Title: Proteins in the monosome fraction of sucrose gradients from unstressed Saccharomyces cerevisiae (1 to 498 of 996)

Growing BY4741 yeast cells were fixed with formaldehyde to hold translating ribosomes and their partners on mRNA. Cytoplasmic extracts were then separated on 15–50% sucrose gradients. This fraction was collected from the start of the 80S monosome peak and analysed by label-free mass spectrometry.

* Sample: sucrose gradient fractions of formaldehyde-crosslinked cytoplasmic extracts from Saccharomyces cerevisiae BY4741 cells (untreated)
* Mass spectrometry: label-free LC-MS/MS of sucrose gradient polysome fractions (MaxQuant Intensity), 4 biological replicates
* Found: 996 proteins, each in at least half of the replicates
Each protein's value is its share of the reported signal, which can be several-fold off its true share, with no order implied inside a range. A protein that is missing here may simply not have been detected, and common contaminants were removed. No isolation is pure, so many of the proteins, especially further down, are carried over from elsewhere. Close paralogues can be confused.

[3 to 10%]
Symbol,Accession,Protein name
RPS3,P05750,Small ribosomal subunit protein uS3

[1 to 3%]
Gene name,Accession,Name
ADH1,P00330,Alcohol dehydrogenase 1
ASC1,P38011,Small ribosomal subunit protein RACK1
CDC19,P00549,Pyruvate kinase 1
EFT1,P32324,Elongation factor 2
ENO2,P00925,Enolase 2
FAS1,P07149,Fatty acid synthase subunit beta
FAS2,P19097,Fatty acid synthase subunit alpha
PDC1,P06169,Pyruvate decarboxylase isozyme 1
PGK1,P00560,Phosphoglycerate kinase
RPL10,P41805,Large ribosomal subunit protein uL16
RPL11B/RPL11A,Q3E757,Large ribosomal subunit protein uL5B
RPL12B/RPL12A,P0CX54,Large ribosomal subunit protein uL11B
RPL20B/RPL20A,P0CX24,Large ribosomal subunit protein eL20B
RPL25,P04456,Large ribosomal subunit protein uL23
RPL27A/RPL27B,P0C2H6,Large ribosomal subunit protein eL27A
RPL2B/RPL2A,P0CX46,Large ribosomal subunit protein uL2B
RPL3,P14126,Large ribosomal subunit protein uL3
RPL5,P26321,Large ribosomal subunit protein uL18
RPP0,P05317,Large ribosomal subunit protein uL10
RPS11B/RPS11A,P0CX48,Small ribosomal subunit protein uS17B
RPS13,P05756,Small ribosomal subunit protein uS15
RPS18B/RPS18A,P0CX56,Small ribosomal subunit protein uS13B
RPS20,P38701,Small ribosomal subunit protein uS10
RPS4B/RPS4A,P0CX36,Small ribosomal subunit protein eS4B
RPS5,P26783,Small ribosomal subunit protein uS7
RPS6B/RPS6A,P0CX38,Small ribosomal subunit protein eS6B
RPS8B/RPS8A,P0CX40,Small ribosomal subunit protein eS8B
SSZ1,P38788,Ribosome-associated complex subunit SSZ1
TDH3,P00359,Glyceraldehyde-3-phosphate dehydrogenase 3
TEF1,P02994,Elongation factor 1-alpha

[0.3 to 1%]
Symbol,Accession,Protein
ACT1,P60010,Actin
ADE3,P07245,"C-1-tetrahydrofolate synthase, cytoplasmic"
AHP1,P38013,Peroxiredoxin AHP1
ALD6,P54115,"Magnesium-activated aldehyde dehydrogenase, cytosolic"
DBP2,P24783,ATP-dependent RNA helicase DBP2
FBA1,P14540,Fructose-bisphosphate aldolase
GPM1,P00950,Phosphoglycerate mutase 1
LAT1,P12695,"Dihydrolipoyllysine-residue acetyltransferase component of pyruvate dehydrogenase complex, mitochondrial"
MET6,P05694,5-methyltetrahydropteroyltriglutamate--homocysteine methyltransferase
OLA1,P38219,Obg-like ATPase 1
PAB1,P04147,"Polyadenylate-binding protein, cytoplasmic and nuclear"
PDA1,P16387,"Pyruvate dehydrogenase E1 component subunit alpha, mitochondrial"
PDB1,P32473,"Pyruvate dehydrogenase E1 component subunit beta, mitochondrial"
PGI1,P12709,Glucose-6-phosphate isomerase
RPL16A,P26784,Large ribosomal subunit protein uL13A
RPL16B,P26785,Large ribosomal subunit protein uL13B
RPL18B/RPL18A,P0CX50,Large ribosomal subunit protein eL18B
RPL19B/RPL19A,P0CX83,Large ribosomal subunit protein eL19
RPL1B/RPL1A,P0CX44,Large ribosomal subunit protein uL1B
RPL23B/RPL23A,P0CX42,Large ribosomal subunit protein uL14B
RPL28,P02406,Large ribosomal subunit protein uL15
RPL30,P14120,Large ribosomal subunit protein eL30
RPL32,P38061,Large ribosomal subunit protein eL32
RPL35B/RPL35A,P0CX85,Large ribosomal subunit protein uL29B
RPS12,P48589,Small ribosomal subunit protein eS12
RPS15,Q01855,Small ribosomal subunit protein uS19
RPS16B/RPS16A,P0CX52,Small ribosomal subunit protein uS9B
RPS17B/RPS17A,P14127,Small ribosomal subunit protein eS17B
RPS1A,P33442,Small ribosomal subunit protein eS1A
RPS1B,P23248,Small ribosomal subunit protein eS1B
RPS2,P25443,Small ribosomal subunit protein uS5
RPS22B/RPS22A,Q3E7Y3,Small ribosomal subunit protein uS8B
RPS23B/RPS23A,P0CX30,Small ribosomal subunit protein uS12B
RPS24B/RPS24A,P0CX32,Small ribosomal subunit protein eS24B
RPS27B/RPS27A,P38711,Small ribosomal subunit protein eS27B
RPS31/RPL40B/RPL40A/…,P05759,Ubiquitin-ribosomal protein eS31 fusion protein
RPS7A,P26786,Small ribosomal subunit protein eS7A
RPS7B,P48164,Small ribosomal subunit protein eS7B
SHM1,P37292,"Serine hydroxymethyltransferase, mitochondrial"
STM1,P39015,Suppressor protein STM1
TEF4,P36008,Elongation factor 1-gamma 2
TIF1,P10081,ATP-dependent RNA helicase eIF4A
TPI1,P00942,Triosephosphate isomerase
YEF3,P16521,Elongation factor 3A
ZUO1,P32527,Zuotin

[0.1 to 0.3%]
Gene,Accession,Description
ACC1,Q00955,Acetyl-CoA carboxylase
ADO1,P47143,Adenosine kinase
CPR1,P14832,Peptidyl-prolyl cis-trans isomerase
DED1,P06634,ATP-dependent RNA helicase DED1
EFB1,P32471,Elongation factor 1-beta
EGD2,P38879,Nascent polypeptide-associated complex subunit alpha
GCD11,P32481,Eukaryotic translation initiation factor 2 subunit gamma
GND1,P38720,"6-phosphogluconate dehydrogenase, decarboxylating 1"
HSP60,P19882,"Heat shock protein 60, mitochondrial"
HXK2,P04807,Hexokinase-2
HYP2,P23301,Eukaryotic translation initiation factor 5A-1
ILV5,P06168,"Ketol-acid reductoisomerase, mitochondrial"
IMD3,P50095,Inosine-5'-monophosphate dehydrogenase 3
IMD4,P50094,Inosine-5'-monophosphate dehydrogenase 4
IPP1,P00817,Inorganic pyrophosphatase
LPD1,P09624,"Dihydrolipoyl dehydrogenase, mitochondrial"
PFK1,P16861,ATP-dependent 6-phosphofructokinase subunit alpha
PFK2,P16862,ATP-dependent 6-phosphofructokinase subunit beta
PRT1,P06103,Eukaryotic translation initiation factor 3 subunit B
PSA1,P41940,Mannose-1-phosphate guanyltransferase
RLI1,Q03195,Translation initiation factor RLI1
RPL13B,P40212,Large ribosomal subunit protein eL13B
RPL15A,P05748,Large ribosomal subunit protein eL15A
RPL17A,P05740,Large ribosomal subunit protein uL22A
RPL17B,P46990,Large ribosomal subunit protein uL22B
RPL22A,P05749,Large ribosomal subunit protein eL22A
RPL24A,P04449,Large ribosomal subunit protein eL24A
RPL33A,P05744,Large ribosomal subunit protein eL33A
RPL34A/RPL34B,P87262,Large ribosomal subunit protein eL34A
RPL38,P49167,Large ribosomal subunit protein eL38
RPL43B/RPL43A,P0CX26,Large ribosomal subunit protein eL43B
RPL4A,P10664,Large ribosomal subunit protein uL4A
RPL6A,Q02326,Large ribosomal subunit protein eL6A
RPL6B,P05739,Large ribosomal subunit protein eL6B
RPL8B,P29453,Large ribosomal subunit protein eL8B
RPL9A,P05738,Large ribosomal subunit protein uL6A
RPP2B,P02400,Large ribosomal subunit protein P2B
RPS10A/RPS10B,Q08745,Small ribosomal subunit protein eS10A
RPS25A/RPS25B,Q3E792,Small ribosomal subunit protein eS25A
RPS26A/RPS26B,P39938,Small ribosomal subunit protein eS26A
SAH1,P39954,Adenosylhomocysteinase
SHM2,P37291,"Serine hydroxymethyltransferase, cytosolic"
SOD1,P00445,Superoxide dismutase [Cu-Zn]
SRO9,P25567,RNA-binding protein SRO9
SSA1,P10591,Heat shock protein SSA1
SSA2,P10592,Heat shock protein SSA2
SSB1,P11484,Ribosome-associated molecular chaperone SSB1
SSB2,P40150,Ribosome-associated molecular chaperone SSB2
SSC1,P0CS90,"Import motor subunit, mitochondrial"
SSE1,P32589,Heat shock protein homolog SSE1
TAL1,P15019,Transaldolase
THR4,P16120,Threonine synthase
THS1,P04801,"Threonine--tRNA ligase, cytoplasmic"
TKL1,P23254,Transketolase 1
TMA19,P35691,Translationally-controlled tumor protein homolog
TSA1,P34760,Peroxiredoxin TSA1
URA2,P07259,Multifunctional protein URA2
VMA1,P17255,V-type proton ATPase catalytic subunit A
VMA2,P16140,V-type proton ATPase subunit B
VPS1,P21576,Vacuolar protein sorting-associated protein 1

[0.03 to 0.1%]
Gene,Accession,Description
ACO1,P19414,"Aconitate hydratase, mitochondrial"
ADE17,P38009,Bifunctional purine biosynthesis protein ADE17
ADE57,P07244,"Bifunctional purine biosynthetic protein ADE5,7"
ADE6,P38972,Phosphoribosylformylglycinamidine synthase
ALA1,P40825,"Alanine--tRNA ligase, mitochondrial"
ARB1,P40024,ABC transporter ATP-binding protein ARB1
ARO1,P08566,Pentafunctional AROM polypeptide
ARO8,P53090,Aromatic/aminoadipate aminotransferase 1
ARX1,Q03862,Probable metalloprotease ARX1
ATP1,P07251,"ATP synthase subunit alpha, mitochondrial"
ATP2,P00830,"ATP synthase subunit beta, mitochondrial"
BMH1,P29311,Protein BMH1
CAM1,P29547,Elongation factor 1-gamma 1
CCT8,P47079,T-complex protein 1 subunit theta
CDC33,P07260,Eukaryotic translation initiation factor 4E
CDC48,P25694,Cell division control protein 48
CDC60,P26637,"Leucine--tRNA ligase, cytoplasmic"
CIT1,P00890,"Citrate synthase, mitochondrial"
CLU1,Q03690,Clustered mitochondria protein 1
COF1,Q03048,Cofilin
COP1,P53622,Coatomer subunit alpha
CYS3,P31373,Cystathionine gamma-lyase
CYS4,P32582,Cystathionine beta-synthase
DED81,P38707,"Asparagine--tRNA ligase, cytoplasmic"
DLD3,P39976,D-2-hydroxyglutarate--pyruvate transhydrogenase DLD3
DOM34,P33309,Protein DOM34
DPS1,P04802,"Aspartate--tRNA ligase, cytoplasmic"
DUG1,P43616,Cys-Gly metallodipeptidase DUG1
EGD1,Q02642,Nascent polypeptide-associated complex subunit beta-1
ENO1,P00924,Enolase 1
ERG10,P41338,Acetyl-CoA acetyltransferase
ERG13,P54839,Hydroxymethylglutaryl-CoA synthase
ETR1,P38071,"Enoyl-[acyl-carrier-protein] reductase, mitochondrial"
FKS1,P38631,"1,3-beta-glucan synthase component FKS1"
FPR1,P20081,FK506-binding protein 1
FUN12,P39730,Eukaryotic translation initiation factor 5B
FUR1,P18562,Uracil phosphoribosyltransferase
GCN1,P33892,eIF-2-alpha kinase activator GCN1
GDH1,P07262,NADP-specific glutamate dehydrogenase 1
GLN1,P32288,Glutamine synthetase
GPP1,P41277,Glycerol-1-phosphate phosphohydrolase 1
GRS1,P38088,"Glycine--tRNA ligase 1, mitochondrial"
GUA1,P38625,GMP synthase [glutamine-hydrolyzing]
GUK1,P15454,Guanylate kinase
GUS1,P46655,"Glutamate--tRNA ligase, cytoplasmic"
GVP36,P40531,Protein GVP36
HAS1,Q03532,ATP-dependent RNA helicase HAS1
HBS1,P32769,Elongation factor 1 alpha-like protein
HIS4,P00815,Histidine biosynthesis trifunctional protein
HOM2,P13663,Aspartate-semialdehyde dehydrogenase
HOM6,P31116,Homoserine dehydrogenase
HSC82,P15108,ATP-dependent molecular chaperone HSC82
HTS1,P07263,"Histidine--tRNA ligase, mitochondrial"
IDI1,P15496,Isopentenyl-diphosphate delta-isomerase
IDP1,P21954,"Isocitrate dehydrogenase [NADP], mitochondrial"
ILS1,P09436,"Isoleucine--tRNA ligase, cytoplasmic"
KAP123,P40069,Importin subunit beta-4
KGD1,P20967,"2-oxoglutarate dehydrogenase, mitochondrial"
KGD2,P19262,"Dihydrolipoyllysine-residue succinyltransferase component of 2-oxoglutarate dehydrogenase complex, mitochondrial"
KRE33,P53914,RNA cytidine acetyltransferase
KRS1,P15180,"Lysine--tRNA ligase, cytoplasmic"
MAP1,Q01662,Methionine aminopeptidase 1
MAP2,P38174,Methionine aminopeptidase 2
MBF1,O14467,Multiprotein-bridging factor 1
MES1,P00958,"Methionine--tRNA ligase, cytoplasmic"
MIS1,P09440,"C-1-tetrahydrofolate synthase, mitochondrial"
MMF1,P40185,"Protein MMF1, mitochondrial"
MRT4,P33201,Ribosome assembly factor MRT4
NAT1,P12945,N-terminal acetyltransferase A complex subunit NAT1
NEW1,Q08972,[NU+] prion formation protein 1
NIP1,P32497,Eukaryotic translation initiation factor 3 subunit C
NMD3,P38861,60S ribosomal export protein NMD3
NOG1,Q02892,Nucleolar GTP-binding protein 1
NUG1,P40010,Nuclear GTP-binding protein NUG1
OYE2,Q03558,NADPH dehydrogenase 2
PDX1,P16451,"Pyruvate dehydrogenase complex protein X component, mitochondrial"
PMA1/PMA2,P05030,Plasma membrane ATPase 1
PMI40,P29952,Mannose-6-phosphate isomerase
RBG1,P39729,Ribosome-interacting GTPase 1
RNR4,P49723,Ribonucleoside-diphosphate reductase small chain 2
RPA135,P22138,DNA-directed RNA polymerase I subunit RPA135
RPA190,P10964,DNA-directed RNA polymerase I subunit RPA190
RPG1,P38249,Eukaryotic translation initiation factor 3 subunit A
RPL24B,P24000,Large ribosomal subunit protein eL24B
RPL26B,P53221,Large ribosomal subunit protein uL24B
RPL33B,P41056,Large ribosomal subunit protein eL33B
RPL7A,P05737,Large ribosomal subunit protein uL30A
RPL8A,P17076,Large ribosomal subunit protein eL8A
RPL9B,P51401,Large ribosomal subunit protein uL6B
RPP2A,P05319,Large ribosomal subunit protein P2A
RPS14A,P06367,Small ribosomal subunit protein uS11A
RPS28A,Q3E7X9,Small ribosomal subunit protein eS28A
RPS30B/RPS30A,P0CX34,Small ribosomal subunit protein eS30B
RPS9B,P05755,Small ribosomal subunit protein uS4B
SAM1,P10659,S-adenosylmethionine synthase 1
SBP1,P10080,Single-stranded nucleic acid-binding protein
SEC21,P32074,Coatomer subunit gamma
SEC27,P41811,Coatomer subunit beta'
SEC53,P07283,Phosphomannomutase
SER1,P33330,Phosphoserine aminotransferase
SES1,P07284,"Serine--tRNA ligase, cytoplasmic"
SPE3,Q12074,Spermidine synthase SPE3
SSD1,P24276,Protein SSD1
SUB2,Q07478,ATP-dependent RNA helicase SUB2
SUI2,P20459,Eukaryotic translation initiation factor 2 subunit alpha
SUI3,P09064,Eukaryotic translation initiation factor 2 subunit beta
SUP45,P12385,Eukaryotic peptide chain release factor subunit 1
TDH1,P00360,Glyceraldehyde-3-phosphate dehydrogenase 1
TDH2,P00358,Glyceraldehyde-3-phosphate dehydrogenase 2
TIF34,P40217,Eukaryotic translation initiation factor 3 subunit I
TIF35,Q04067,Eukaryotic translation initiation factor 3 subunit G
TIF4631,P39935,Eukaryotic initiation factor 4F subunit p150
TIF6,Q12522,Eukaryotic translation initiation factor 6
TRR1,P29509,Thioredoxin reductase 1
TYS1,P36421,"Tyrosine--tRNA ligase, cytoplasmic"
UBA1,P22515,Ubiquitin-activating enzyme E1 1
UGP1,P32861,UTP--glucose-1-phosphate uridylyltransferase
URA1,P28272,Dihydroorotate dehydrogenase (fumarate)
VAS1,P07806,"Valine--tRNA ligase, mitochondrial"
XRN1,P22147,5'-3' exoribonuclease 1
YDL124W,Q07551,NADPH-dependent alpha-keto amide reductase
YDR341C,Q05506,"Arginine--tRNA ligase, cytoplasmic"
YGR054W,P53235,Eukaryotic translation initiation factor 2A
YHR020W,P38708,Putative proline--tRNA ligase YHR020W
YMR099C,Q03161,Glucose-6-phosphate 1-epimerase
YNL134C,P53912,Uncharacterized protein YNL134C
YPT1,P01123,GTP-binding protein YPT1
YRA1,Q12159,RNA annealing protein YRA1

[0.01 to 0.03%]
Gene name,Protein id,Name
AAT2,P23542,"Aspartate aminotransferase, cytoplasmic"
ABP1,P15891,Actin-binding protein
ACS2,P52910,Acetyl-coenzyme A synthetase 2
ADE1,P27616,Phosphoribosylaminoimidazole-succinocarboxamide synthase
ADE12,P80210,Adenylosuccinate synthetase
ADE13,Q05911,Adenylosuccinate lyase
ADE16,P54113,Bifunctional purine biosynthesis protein ADE16
ADE2,P21264,Phosphoribosylaminoimidazole carboxylase
ADH3,P07246,"Alcohol dehydrogenase 3, mitochondrial"
ADH6,Q04894,NADP-dependent alcohol dehydrogenase 6
ADK1,P07170,Adenylate kinase
AKR1,P39010,Palmitoyltransferase AKR1
ALD4,P46367,"Potassium-activated aldehyde dehydrogenase, mitochondrial"
APA1,P16550,Protein APA1
APE2,P32454,"Aminopeptidase 2, mitochondrial"
APT1,P49435,Adenine phosphoribosyltransferase 1
ARA1,P38115,D-arabinose dehydrogenase [NAD(P)+] heavy chain
ARC1,P46672,tRNA-aminoacylation cofactor ARC1
ARF1,P11076,ADP-ribosylation factor 1
ARG1,P22768,Argininosuccinate synthase
ARO2,P28777,Chorismate synthase ARO2
ARO4,P32449,"Phospho-2-dehydro-3-deoxyheptonate aldolase, tyrosine-inhibited"
ARP3,P47117,Actin-related protein 3
ASN2,P49090,Asparagine synthetase [glutamine-hydrolyzing] 2
ASP1,P38986,L-asparaginase 1
BAT1,P38891,"Branched-chain-amino-acid aminotransferase, mitochondrial"
BFR1,P38934,Nuclear segregation protein BFR1
BMH2,P34730,Protein BMH2
CAP1,P28495,F-actin-capping protein subunit alpha
CCT2,P39076,T-complex protein 1 subunit beta
CCT3,P39077,T-complex protein 1 subunit gamma
CCT4,P39078,T-complex protein 1 subunit delta
CCT6,P39079,T-complex protein 1 subunit zeta
CCT7,P42943,T-complex protein 1 subunit eta
CHC1,P22137,Clathrin heavy chain
CIC1,P38779,Proteasome-interacting protein CIC1
CPA2,P03965,Carbamoyl phosphate synthase arginine-specific large chain
CPR6,P53691,Peptidyl-prolyl cis-trans isomerase CPR6
DAK1,P54838,Dihydroxyacetone kinase 1
DIS3,Q08162,Exosome complex exonuclease DIS3
DYS1,P38791,Deoxyhypusine synthase
EMP70,P32802,Transmembrane 9 superfamily member 1
ERG20,P08524,Farnesyl pyrophosphate synthase
ERG6,P25087,Sterol 24-C-methyltransferase ERG6
FAA1,P30624,Long-chain-fatty-acid--CoA ligase 1
FRD1,P32614,Fumarate reductase 1
FRS1,P15624,Phenylalanine--tRNA ligase beta subunit
FRS2,P15625,Phenylalanine--tRNA ligase alpha subunit
GDA1,P32621,Guanosine-diphosphatase
GDI1,P39958,Rab GDP-dissociation inhibitor
GFA1,P14742,Glutamine--fructose-6-phosphate aminotransferase [isomerizing]
GLK1,P17709,Glucokinase-1
GLN4,P13188,Glutamine--tRNA ligase
GLR1,P41921,Glutathione reductase
GLT1,Q12680,Glutamate synthase [NADH]
GLY1,P37303,Low specificity L-threonine aldolase
GPD1,Q00055,Glycerol-3-phosphate dehydrogenase [NAD(+)] 1
GRE3,P38715,NADPH-dependent aldose reductase GRE3
HCR1,Q05775,Eukaryotic translation initiation factor 3 subunit J
HIS1,P00498,ATP phosphoribosyltransferase
HPT1,Q04178,Hypoxanthine-guanine phosphoribosyltransferase
HRI1,Q05905,Protein HRI1
HSP104,P31539,Heat shock protein 104
HSP82,P02829,ATP-dependent molecular chaperone HSP82
HTB2/HTB1,P02294,Histone H2B.2
HXK1,P04806,Hexokinase-1
IDH1,P28834,"Isocitrate dehydrogenase [NAD] subunit 1, mitochondrial"
IDH2,P28241,"Isocitrate dehydrogenase [NAD] subunit 2, mitochondrial"
ILV1,P00927,"Threonine dehydratase, mitochondrial"
ILV2,P07342,"Acetolactate synthase catalytic subunit, mitochondrial"
ILV3,P39522,"Dihydroxy-acid dehydratase, mitochondrial"
ILV6,P25605,"Acetolactate synthase small subunit, mitochondrial"
IPI3,P53877,Pre-rRNA-processing protein IPI3
KAR2,P16474,Endoplasmic reticulum chaperone BiP
KRE2,P27809,Glycolipid 2-alpha-mannosyltransferase
KTR1,P27810,"Alpha-1,2 mannosyltransferase KTR1"
KTR3,P38130,Probable mannosyltransferase KTR3
LEU1,P07264,3-isopropylmalate dehydratase
LIA1,P47120,Deoxyhypusine hydroxylase
LSG1,P53145,Large subunit GTPase 1
MAE1,P36013,"NAD-dependent malic enzyme, mitochondrial"
MDH3,P32419,"Malate dehydrogenase, peroxisomal"
MNN11,P46985,"Probable alpha-1,6-mannosyltransferase MNN11"
MNN5,P46982,"Alpha-1,2-mannosyltransferase MNN5"
MTC1,P47018,Maintenance of telomere capping protein 1
MVD1,P32377,Diphosphomevalonate decarboxylase
NCL1,P38205,Multisite-specific tRNA:(cytosine-C(5))-methyltransferase
NOG2,P53742,Nucleolar GTP-binding protein 2
NOP1,P15646,rRNA 2'-O-methyltransferase fibrillarin
NOP56,Q12460,Nucleolar protein 56
NOP7,P53261,Pescadillo homolog
NPL3,Q01560,Serine/arginine (SR)-type shuttling mRNA binding protein NPL3
NPT1,P39683,Nicotinate phosphoribosyltransferase
NTF2,P33331,Nuclear transport factor 2
PDI1,P17967,Protein disulfide-isomerase
PEP4,P07267,Saccharopepsin
PFY1,P07274,Profilin
PIL1,P53252,Sphingolipid long chain base-responsive protein PIL1
PMR1,P13586,Calcium-transporting ATPase 1
POL30,P15873,Proliferating cell nuclear antigen
PRE2,P30656,Proteasome subunit beta type-5
PRE5,P40302,Proteasome subunit alpha type-6
PRE6,P40303,Proteasome subunit alpha type-4
PRE8,P23639,Proteasome subunit alpha type-2
PRE9,P23638,Proteasome subunit alpha type-3
PRO2,P54885,Gamma-glutamyl phosphate reductase
PUB1,P32588,Nuclear and cytoplasmic polyadenylated RNA-binding protein PUB1
RIB4,P50861,"6,7-dimethyl-8-ribityllumazine synthase"
RLP7,P40693,Ribosome biogenesis protein RLP7
RNA1,P11745,Ran GTPase-activating protein 1
RNQ1,P25367,[PIN+] prion protein RNQ1
RNR2,P09938,Ribonucleoside-diphosphate reductase small chain 1
RPC40,P07703,DNA-directed RNA polymerases I and III subunit RPAC1
RPL14A,P36105,Large ribosomal subunit protein eL14A
RPL21A,Q02753,Large ribosomal subunit protein eL21A
RPL21B,Q12672,Large ribosomal subunit protein eL21B
RPL22B,P56628,Large ribosomal subunit protein eL22B
RPL37A,P49166,Large ribosomal subunit protein eL37A
RPL7B,Q12213,Large ribosomal subunit protein uL30B
RPN1,P38764,26S proteasome regulatory subunit RPN1
RPN2,P32565,26S proteasome regulatory subunit RPN2
RPN3,P40016,26S proteasome regulatory subunit RPN3
RPN5,Q12250,26S proteasome regulatory subunit RPN5
RPN6,Q12377,26S proteasome regulatory subunit RPN6
RPO21,P04050,DNA-directed RNA polymerase II subunit RPB1
RPS0B,P46654,Small ribosomal subunit protein uS2B
RPS21A,P0C0V8,Small ribosomal subunit protein eS21A
RPS21B,Q3E754,Small ribosomal subunit protein eS21B
RPS29A,P41057,Small ribosomal subunit protein uS14A
RPS29B,P41058,Small ribosomal subunit protein uS14B
RPT1,P33299,26S proteasome regulatory subunit 7 homolog
RPT2,P40327,26S proteasome regulatory subunit 4 homolog
RPT6,Q01939,26S proteasome regulatory subunit 8 homolog
RRB1,Q04225,Ribosome assembly protein RRB1
RRP5,Q05022,rRNA biogenesis protein RRP5
RTN1,Q04947,Reticulon-like protein 1
RVB1,Q03940,RuvB-like protein 1
RVB2,Q12464,RuvB-like protein 2
SAC6,P32599,Fimbrin
SAM2,P19358,S-adenosylmethionine synthase 2
SCL1,P21243,Proteasome subunit alpha type-1
SCP160,P06105,Protein SCP160
SEC14,P24280,SEC14 cytosolic factor
SEC23,P15303,Protein transport protein SEC23
SEC26,P41810,Coatomer subunit beta
SHB17,P36136,"Sedoheptulose 1,7-bisphosphatase"
SIS1,P25294,Protein SIS1
SKI3,P17883,Superkiller protein 3
SMT3,Q12306,Ubiquitin-like protein SMT3
SOL3,P38858,6-phosphogluconolactonase 3
STI1,P15705,Heat shock protein STI1
SUP35,P05453,Eukaryotic peptide chain release factor GTP-binding subunit
TCP1,P12612,T-complex protein 1 subunit alpha
THR1,P17423,Homoserine kinase
TIF3,P34167,Eukaryotic translation initiation factor 4B
TIF5,P38431,Eukaryotic translation initiation factor 5
TPS1,Q00764,"Alpha,alpha-trehalose-phosphate synthase [UDP-forming] 56 kDa subunit"
TPS2,P31688,Trehalose-phosphatase
TRP5,P00931,Tryptophan synthase
TRX2,P22803,Thioredoxin-2
TSL1,P38427,Trehalose synthase complex regulatory subunit TSL1
TUB2,P02557,Tubulin beta chain
URA4,P20051,Dihydroorotase
URA5,P13298,Orotate phosphoribosyltransferase 1
VMA5,P31412,V-type proton ATPase subunit C
VMA6,P32366,V-type proton ATPase subunit d
VPH1,P32563,"V-type proton ATPase subunit a, vacuolar isoform"
WTM1,Q12363,Transcriptional modulator WTM1
YDJ1,P25491,Mitochondrial protein import protein MAS5
YEL025C,P39991,Uncharacterized protein YEL025C
YHB1,P39676,Flavohemoprotein
YLR179C,Q06252,Uncharacterized protein YLR179C
YMR178W,Q03219,Uncharacterized protein YMR178W
YMR226C,Q05016,NADP-dependent 3-hydroxy acid dehydrogenase
YNL108C,P53929,Uncharacterized protein YNL108C
YPL225W,Q08971,Protein PBDC1 homolog
YPR1,Q12458,Aldehyde reductase YPR1
YRB1,P41920,Ran-specific GTPase-activating protein 1
ZWF1,P11412,Glucose-6-phosphate 1-dehydrogenase

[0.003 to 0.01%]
Gene,Accession,Description
AIP1,P46680,Actin-interacting protein 1
APE3,P37302,Aminopeptidase Y
ARD1,P07347,N-terminal acetyltransferase A complex catalytic subunit ARD1
ARG4,P04076,Argininosuccinate lyase
CBF5,P33322,H/ACA ribonucleoprotein complex subunit CBF5
CCT5,P40413,T-complex protein 1 subunit epsilon
CRM1,P30822,Exportin-1
DBP5,P20449,ATP-dependent RNA helicase DBP5
DIM1,P41819,Dimethyladenosine transferase
DPM1,P14020,Dolichol-phosphate mannosyltransferase
ERB1,Q04660,Ribosome biogenesis protein ERB1
ERP1,Q05359,Protein ERP1
EXG1,P23776,"Glucan 1,3-beta-glucosidase I/II"
FSH1,P38777,Family of serine hydrolases 1
HIS7,P33734,Imidazole glycerol phosphate synthase hisHF
LEU4,P06208,2-isopropylmalate synthase
LHP1,P33399,La protein homolog
LYS12,P40495,"Homoisocitrate dehydrogenase, mitochondrial"
MDH1,P17505,"Malate dehydrogenase, mitochondrial"
MNN9,P39107,Mannan polymerase complexes subunit MNN9
MRI1,Q06489,Methylthioribose-1-phosphate isomerase
PAA1,Q12447,Polyamine N-acetyltransferase 1
PBP2,P38151,PAB1-binding protein 2
POR1,P04840,Non-selective voltage-gated ion channel 1
PRE10,P21242,Probable proteasome subunit alpha type-7
PRE4,P30657,Proteasome subunit beta type-7
PRE7,P23724,Proteasome subunit beta type-6
PYP1,P53981,Polyol phosphate phosphatase PYP1
RAT1,Q02792,5'-3' exoribonuclease 2
RIX1,P38883,Pre-rRNA-processing protein RIX1
RNR1,P21524,Ribonucleoside-diphosphate reductase large chain 1
RPL36B,O14455,Large ribosomal subunit protein eL36B
RPL42B/RPL42A,P0CX28,Large ribosomal subunit protein eL42B
RPN10,P38886,26S proteasome regulatory subunit RPN10
RPN11,P43588,Ubiquitin carboxyl-terminal hydrolase RPN11
RPT4,P53549,26S proteasome subunit RPT4
RPT5,P33297,26S proteasome regulatory subunit 6A
RQC2,Q12532,Ribosome quality control complex subunit 2
SAC1,P32368,Phosphatidylinositol-3-phosphatase SAC1
SAM4,Q08985,Homocysteine S-methyltransferase 2
SBA1,P28707,Co-chaperone protein SBA1
SEC24,P40482,Protein transport protein SEC24
SKI2,P35207,Antiviral helicase SKI2
SUI1,P32911,Eukaryotic translation initiation factor eIF-1
TIF11,P38912,Eukaryotic translation initiation factor 1A
TRX1,P22217,Thioredoxin-1
URA7,P28274,CTP synthase 1
VMA13,P41807,V-type proton ATPase subunit H
VPS13,Q07878,Intermembrane lipid transfer protein VPS13
WRS1,Q12109,"Tryptophan--tRNA ligase, cytoplasmic"
YER156C,P40093,MYG1 protein YER156C
YMR315W,Q04869,Uncharacterized protein YMR315W
YNK1,P36010,Nucleoside diphosphate kinase
YNL247W,P53852,Cysteine--tRNA ligase
YPT31/YPT32,P38555,GTP-binding protein YPT31/YPT8

Small- and large-subunit ribosomal proteins, RACK1 (ASC1) and the ribosome-associated chaperone SSZ1 sit near the top. So do STM1, which binds 80S ribosomes, and poly(A)-binding protein. Abundant glycolytic enzymes and fatty acid synthase also rank high; these may reflect crosslinking or co-sedimentation of large cytosolic complexes, and the mitochondrial pyruvate dehydrogenase subunit PDB1 probably comes from its large complex sedimenting nearby rather than from ribosome binding.